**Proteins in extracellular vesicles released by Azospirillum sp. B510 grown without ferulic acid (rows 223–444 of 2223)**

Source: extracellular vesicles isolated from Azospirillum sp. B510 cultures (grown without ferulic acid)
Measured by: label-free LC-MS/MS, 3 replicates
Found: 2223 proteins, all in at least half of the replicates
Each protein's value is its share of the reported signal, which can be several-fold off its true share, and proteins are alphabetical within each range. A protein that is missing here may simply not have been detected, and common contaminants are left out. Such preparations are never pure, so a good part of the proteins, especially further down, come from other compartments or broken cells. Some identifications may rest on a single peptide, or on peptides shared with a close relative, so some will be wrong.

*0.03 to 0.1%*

| gene name | accession | protein name |
| --- | --- | --- |
| acs | D3NXE7 | Acetyl-coenzyme A synthetase |
| ahpF | D3P5I7 | Alkyl hydroperoxide reductase subunit F |
| argC | D3NYT5 | N-acetyl-gamma-glutamyl-phosphate reductase |
| argG | D3NR20 | Argininosuccinate synthase |
| atpD | D3NXK1 | ATP synthase subunit beta |
| AZL_000350 | D3NQJ4 | Aldo/keto reductase |
| AZL_001820 | D3NQZ1 | Phage tail protein |
| AZL_003470 | D3NRF6 | Transposase |
| AZL_003820 | D3NRJ1 | DUF945 domain-containing protein |
| AZL_004000 | D3NRK9 | Beta_helix domain-containing protein |
| AZL_005540 | D3NS13 | PBPb domain-containing protein |
| AZL_007160 | D3NSH5 | Serine carboxypeptidase |
| AZL_008200 | D3NSS9 | Octopine/nopaline transport system substrate-binding protein |
| AZL_009940 | D3NTA3 | 17 kDa surface antigen |
| AZL_011010 | D3NTL0 | Alpha-2-macroglobulin |
| AZL_013060 | D3NU65 | Outer membrane factor |
| AZL_014890 | D3NUP8 |  |
| AZL_015890 | D3NUZ8 | Lipoprotein |
| AZL_016310 | D3NV40 | YicC family protein |
| AZL_016870 | D3NV96 | GcrA cell cycle regulator |
| AZL_018150 | D3NVM4 | serine-type D-Ala-D-Ala carboxypeptidase |
| AZL_023910 | D3NXA0 | FAD/FMN-containing dehydrogenases |
| AZL_024360 | D3NXE5 | TRAP dicarboxylate transporter |
| AZL_025430 | D3NXQ2 | Porin_4 domain-containing protein |
| AZL_026180 | D3NXX7 | 2-nitropropane dioxygenase |
| AZL_a05420 | D3P094 | S1 RNA-binding domain-containing protein |
| AZL_a08300 | D3P132 | Peptide/nickel transport system substrate-binding protein |
| AZL_a11280 | D3P1Y0 | glutamate dehydrogenase |
| AZL_b05420 | D3P335 | Host specificity protein J |
| AZL_c00450 | D3P3V9 | Alpha-2-macroglobulin |
| AZL_c04030 | D3P4W7 | Beta_helix domain-containing protein |
| AZL_d02370 | D3P5Y4 | DUF4226 domain-containing protein |
| AZL_e02660 | D3P7I2 | Flagellar hook-associated protein 2 |
| AZL_f00130 | D3P7Z4 | Beta_helix domain-containing protein |
| AZL_f01160 | D3P897 | NAD-dependent epimerase/dehydratase |
| AZL_f01360 | D3P8B7 | Glucose-1-phosphate cytidylyltransferase |
| cheB | D3P649 | Protein-glutamate methylesterase/protein-glutamine glutaminase |
| cobS | D3NQN5 | Cobaltochelatase |
| cobW | D3P674 | Cobalamin biosynthesis protein |
| cspA | D3NX84 | Cold shock protein |
| DEW08_08220 | A0A2S2CP34 | Aldolase |
| dnaJ | D3NQJ9 | Chaperone protein DnaJ |
| dnaN | D3NY85 | Beta sliding clamp |
| dps | D3NR15 | Starvation-inducible DNA-binding protein |
| DS837_01555 | A0A6L3B6Z7 | 3-hydroxyacyl-CoA dehydrogenase |
| dxs | D3P826 | 1-deoxy-D-xylulose-5-phosphate synthase |
| edd | D3P1J4 | Phosphogluconate dehydratase |
| eno | D3P2F2 | Enolase |
| etfA | D3P775 | Electron transfer flavoprotein, alpha subunit |
| etfB | D3P776 | Electron transfer flavoprotein beta subunit |
| ettA | D3NT22 | Energy-dependent translational throttle protein EttA |
| fabI | D3NWN8 | Enoyl-[acyl-carrier-protein] reductase |
| ffh | D3NRX4 | Signal recognition particle protein |
| flbT | D3P0K3 | Flagellar protein |
| flgK | D3P0A2 | Flagellar hook-associated protein 1 |
| fpr | D3P5H9 | ferredoxin--NADP(+) reductase |
| gabT | D3P3U2 | 4-aminobutyrate aminotransferase |
| glmS | D3P0S9 | Glutamine--fructose-6-phosphate aminotransferase [isomerizing] |
| gltB | D3NQQ8 | Glutamate synthase (NADPH) large chain |
| gltD | D3NQQ9 | Glutamate synthase (NADPH) small chain |
| groL | A0A2S1XHE2 | Chaperonin GroEL |
| gshB | D3NYG8 | Glutathione synthetase |
| guaA | D3NTT0 | GMP synthase [glutamine-hydrolyzing] |
| gyrA | D3NUF1 | DNA gyrase subunit A |
| hisS | D3NW49 | Histidine--tRNA ligase |
| hpf | D3NQR9 | Ribosome hibernation promoting factor |
| hutG | D3P3S0 | Formiminoglutamase |
| ilvC | D3NWM9 | Ketol-acid reductoisomerase (NADP(+)) |
| ilvH | D3NWN2 | Acetolactate synthase small subunit |
| lepA | D3NXV0 | Elongation factor 4 |
| leuC | D3NXA1 | 3-isopropylmalate dehydratase large subunit |
| leuS | D3NXY3 | Leucine--tRNA ligase |
| metG | D3NVM7 | Methionine--tRNA ligase |
| metY | D3NVR5 | O-acetylhomoserine (Thiol)-lyase |
| metZ | D3NU23 | O-succinylhomoserine sulfhydrylase |
| nadC | D3P637 | nicotinate-nucleotide diphosphorylase (carboxylating) |
| nadE | D3NX04 | Glutamine-dependent NAD(+) synthetase |
| napA | D3NR77 | Periplasmic nitrate reductase |
| nuoF | D3NWK2 | NADH-quinone oxidoreductase subunit F |
| pal | A0A6N1ALE5 | Peptidoglycan-associated protein |
| pccA | D3P541 | propionyl-CoA carboxylase |
| pccB | D3P542 | Propionyl-CoA carboxylase beta chain |
| pepA | D3NW08 | Probable cytosol aminopeptidase |
| pepB | D3NWL7 | Oligoendopeptidase F |
| pfk | D3NVF2 | ATP-dependent 6-phosphofructokinase |
| pmbA | D3NWZ8 | PmbA protein |
| prfB | A0A160JDH8 | Peptide chain release factor 2 |
| prkA | D3NRP7 | Serine protein kinase |
| proA | D3NX47 | Gamma-glutamyl phosphate reductase |
| purB | D3NSC3 | Adenylosuccinate lyase |
| purC | D3P5U5 | Phosphoribosylaminoimidazole-succinocarboxamide synthase |
| purM | D3NU69 | Phosphoribosylformylglycinamidine cyclo-ligase |
| purO | D3NR48 | Bifunctional purine biosynthesis protein PurH |
| purU | D3NZR4 | Formyltetrahydrofolate deformylase |
| pyrB | D3NUX2 | Aspartate carbamoyltransferase |
| pyrH | A0A5A9FGU9 | Uridylate kinase |
| ribB | D3NTC5 | 3,4-dihydroxy-2-butanone 4-phosphate synthase |
| rnd | D3NQR3 | Ribonuclease D |
| rpiB | A0A4V1DCS2 | Ribose 5-phosphate isomerase B |
| rpmI | A0A431VGH5 | 50S ribosomal protein L35 |
| rpoA | D3NVT5 | DNA-directed RNA polymerase subunit alpha |
| SAMN02982994_1232 | A0A1X7NJA6 | Acyl-CoA dehydrogenase |
| SAMN05880556_112142 | A0A239HNU3 | 60 kDa chaperonin |
| secA | D3NXS2 | Protein translocase subunit SecA |
| thiC | D3NRY8 | Phosphomethylpyrimidine synthase |
| thiO | D3NRR1 | Glycine oxidase |
| TSA6c_03655 | A0A2U1W3B0 | Prepilin-type N-terminal cleavage/methylation domain-containing protein |
| TSH64_32040 | A0A2U1XTB8 | Nitrogen regulatory protein P-II |
| yaeT | D3NV27 | Outer membrane protein assembly factor BamA |

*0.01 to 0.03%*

| gene | accession | protein |
| --- | --- | --- |
| accA | D3NRJ8 | Acetyl-coenzyme A carboxylase carboxyl transferase subunit alpha |
| accC | D3NTI4 | Biotin carboxylase |
| accD | D3NY65 | Acetyl-coenzyme A carboxylase carboxyl transferase subunit beta |
| ackA | D3NSF8 | Acetate kinase |
| aro1 | D3NQP2 | 3-dehydroquinate synthase |
| aroA | D3NRA0 | 3-phosphoshikimate 1-carboxyvinyltransferase |
| aroH | D3NZV9 | Phospho-2-dehydro-3-deoxyheptonate aldolase |
| atoB | D3NX22 | Acetyl-CoA C-acetyltransferase |
| atpH | D3NXK4 | ATP synthase subunit delta |
| AZL_003640 | D3NRH3 | Carb-bd_dom_fam9 domain-containing protein |
| AZL_004770 | D3NRT6 | Zinc/manganese transport system substrate-binding protein |
| AZL_006740 | D3NSD3 | Exopolyphosphatase |
| AZL_006880 | D3NSE7 | Phasin_2 domain-containing protein |
| AZL_006900 | D3NSE9 | Proteasome-type protease |
| AZL_009540 | D3NT63 | Peptidase M16 |
| AZL_013110 | D3NU70 | DUF2066 domain-containing protein |
| AZL_013390 | D3NU98 | ABC-type nitrate/sulfonate/bicarbonate transport systems periplasmic components |
| AZL_013710 | D3NUD0 | EstA protein |
| AZL_017360 | D3NVE5 | Quinone oxidoreductase |
| AZL_017650 | D3NVH4 | Tripartite ATP-independent transporter solute receptor, DctP family |
| AZL_017870 | D3NVJ6 | Type VI secretion system contractile sheath small subunit |
| AZL_017880 | D3NVJ7 | EvpB family type VI secretion protein |
| AZL_020030 | D3NW62 | NADH dehydrogenase |
| AZL_025090 | D3NXL8 | CHAD domain-containing protein |
| AZL_028520 | D3NYL1 | HTH-type transcriptional regulator |
| AZL_a02370 | D3NZD9 | Calcium binding hemolysin protein |
| AZL_a04220 | D3NZX4 | Extracellular ligand-binding receptor |
| AZL_a05290 | D3P081 | TPR repeat-containing protein |
| AZL_a10340 | D3P1N6 | Peptide/nickel transport system substrate-binding protein |
| AZL_b03600 | D3P2K3 | Aldehyde dehydrogenase (NAD+) |
| AZL_b05380 | D3P331 | Tail tape measure protein |
| AZL_c02830 | D3P4J7 | PPK2 domain-containing protein |
| AZL_d00410 | D3P5D8 | TRAP dicarboxylate transporter |
| AZL_d04860 | D3P6N3 | CASPASE_P20 domain-containing protein |
| AZL_e03180 | D3P7N4 | DUF2934 domain-containing protein |
| AZL_e03760 | D3P7U2 | Molybdenum storage protein |
| AZL_f00410 | D3P822 | TPR_REGION domain-containing protein |
| AZL_f00420 | D3P823 | dTDP-6-deoxy-L-hexose 3-O-methyltransferase |
| AZL_f01000 | D3P881 | TPR_REGION domain-containing protein |
| AZL_f01370 | D3P8B8 | CDP-glucose 4,6-dehydratase |
| bdh | D3NRC7 | 3-hydroxybutyrate dehydrogenase |
| cheA | D3P652 | histidine kinase |
| clpA | D3NSE5 | ATP-dependent Clp protease ATP-binding subunit |
| cpoB | D3NT95 | Cell division coordinator CpoB |
| CRT60_17115 | A0A2B8BFT9 | Flagellin |
| ctpA | D3NX41 | Carboxyl-terminal processing protease |
| cysK | D3NRH7 | cysteine synthase |
| cysN | D3NT41 | Adenylyl-sulfate kinase |
| cysS | D3NX00 | Cysteine--tRNA ligase |
| D3877_08955 | A0A418W3U8 | Dihydrolipoyl dehydrogenase |
| dcd | A0A2B8B5K9 | dCTP deaminase |
| efp | D3NT69 | Elongation factor P |
| EJ913_28470 | A0A3S0V3D3 | DUF5610 domain-containing protein |
| engA | D3NVB8 |  |
| etf | D3P7D1 | Electron transfer flavoprotein-ubiquinone oxidoreductase |
| fcl | D3P8E5 | GDP-L-fucose synthase |
| fliC | D3P718 | Flagellin |
| FZ029_18535 | A0A5A9EYW1 | AAA family ATPase |
| FZ983_06540 | A0A5A9FIV7 | Cellulase family glycosylhydrolase |
| gabD | D3P3U1 | Succinate-semialdehyde dehydrogenase (NADP+) |
| gcdH | D3P6G3 | Glutaryl-CoA dehydrogenase |
| gltX | D3NV17 | Glutamate--tRNA ligase |
| gor | D3NZW3 | Glutathione reductase |
| gst | D3NXJ8 | Glutathione S-transferase |
| gyrB | D3NY87 | DNA gyrase subunit B |
| hemB | D3NUG2 | Delta-aminolevulinic acid dehydratase |
| hflK | D3NUB8 | Protein HflK |
| hisB | D3NYP1 | Imidazoleglycerol-phosphate dehydratase |
| hisC | D3NZU4 | Histidinol-phosphate aminotransferase |
| hisF | D3NYN7 | Imidazole glycerol phosphate synthase subunit HisF |
| HUE56_20165 | A0A6N1AN88 | Flagellin |
| ihfB | D3NR08 | Integration host factor subunit beta |
| ileS | D3NSG5 | Isoleucine--tRNA ligase |
| infB | D3NYL8 | Translation initiation factor IF-2 |
| ispG | A0A5A9F1U4 | 4-hydroxy-3-methylbut-2-en-1-yl diphosphate synthase (flavodoxin) |
| leuD | D3NSZ8 | 3-isopropylmalate dehydratase small subunit |
| lipA | D3NUS4 | Lipoyl synthase |
| lpxA | D3NV24 | Acyl-[acyl-carrier-protein]--UDP-N-acetylglucosamine O-acyltransferase |
| lpxD | D3NXE2 | UDP-3-O-acylglucosamine N-acyltransferase |
| metC | D3NU48 | Cystathionine beta-lyase |
| metH | D3NT31 | Methionine synthase |
| minD | D3NSK5 | Septum site-determining protein MinD |
| mrp | D3NUB7 | Iron-sulfur cluster carrier protein |
| obg | D3NX37 |  |
| pepN | D3NZZ1 | Aminopeptidase N |
| pgi | D3NSG0 | Glucose-6-phosphate isomerase |
| pgk | D3NXL9 | Phosphoglycerate kinase |
| pheS | D3NXV8 | Phenylalanine--tRNA ligase alpha subunit |
| pntB | D3NU96 | NAD(P) transhydrogenase subunit beta |
| potD | D3P3Y3 | Putrescine-binding periplasmic protein |
| ppc | D3P7E3 | Phosphoenolpyruvate carboxylase |
| prfC | D3NUI2 | Peptide chain release factor 3 |
| prmA | D3NW24 | Ribosomal protein L11 methyltransferase |
| pta | D3NSF7 | Phosphate acetyltransferase |
| purF | D3NVA9 | Amidophosphoribosyltransferase |
| pyg | D3NUI0 | Alpha-1,4 glucan phosphorylase |
| rfaE | D3NXL4 | Bifunctional protein HldE |
| rfbD | D3P8G1 | dTDP-4-dehydrorhamnose reductase |
| ribA | D3NXZ1 | GTP cyclohydrolase-2 |
| rpmJ | A0A239A5E7 | 50S ribosomal protein L36 |
| serA | D3NTF9 | D-3-phosphoglycerate dehydrogenase |
| spo0J | D3NYQ6 | Chromosome partitioning protein |
| spoIIIE | D3NR86 | DNA segregation ATPase |
| ssb | D3NUP5 | Single-stranded DNA-binding protein |
| sseA | D3NZH5 | Thiosulfate sulfurtransferase |
| suhB | D3NT68 | Inositol-1-monophosphatase |
| surA | D3NTT3 | Parvulin-like PPIase |
| trpC | D3NV11 | Indole-3-glycerol phosphate synthase |
| TSA6c_24130 | A0A2U1WCL3 | Endoglucanase |
| TSH20_09605 | A0A2U1X8Q0 | Organic hydroperoxide resistance protein |
| VY88_19420 | A0A0F2KQ89 | Alkyl hydroperoxide reductase C |
| znuA | D3P5H4 | High-affinity zinc uptake system protein ZnuA |
| zwf | D3P1J3 | Glucose-6-phosphate 1-dehydrogenase |